Title: voltage-dependent anion-selective channel protein 1 (XP_017275305.1), Kryptolebias marmoratus

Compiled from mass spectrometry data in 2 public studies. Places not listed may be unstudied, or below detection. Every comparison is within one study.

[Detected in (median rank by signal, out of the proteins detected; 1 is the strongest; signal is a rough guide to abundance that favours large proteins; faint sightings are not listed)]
• brain  #81 of 810 (1 study)
• forebrain  #160 of 1200 (1 study)
• gonad  #210 of 370 (1 study)